Tada2a Transcriptional adapter 2-alpha, Mus musculus [Q8CHV6]

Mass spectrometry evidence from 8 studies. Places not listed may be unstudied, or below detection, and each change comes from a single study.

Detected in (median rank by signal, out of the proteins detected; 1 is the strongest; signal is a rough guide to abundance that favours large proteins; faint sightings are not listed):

dentate gyrus — rank 940 of 4700 (1 study)
Hepa 1-6 cells — rank 5100 of 7800 (1 study)
hepatoma cells — rank 6000 of 8600 (1 study)

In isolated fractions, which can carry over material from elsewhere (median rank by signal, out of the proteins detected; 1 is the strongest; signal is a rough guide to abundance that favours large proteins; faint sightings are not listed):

brain, mitochondria — rank 450 of 2400 (1 study)

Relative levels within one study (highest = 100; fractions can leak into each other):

fractions of neural stem cells: nucleus 100, whole 34, cytosol 21

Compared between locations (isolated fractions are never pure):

lung vs liver, in Mus musculus membranes: 13x lower (n=3)
nucleus vs whole cell input, in mouse neural stem cells: 2.8x higher (n=4)
nucleus vs cytosol, in mouse neural stem cells: 4.5x higher (n=4)

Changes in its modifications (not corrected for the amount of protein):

S6 phosphorylation (Q8CHV6): HBSS starvation (1 h) vs fed DMEM, in ULK1-re-expressing cells, in ULK1/ULK2 double knockout mouse embryonic fibroblasts: 2.2x higher (n=5)
S6 phosphorylation (Q8CHV6): etoposide (0.5 µM, 4 h) vs untreated, in mouse embryonic stem cells grown in SILAC medium: 2.5x higher (n=2)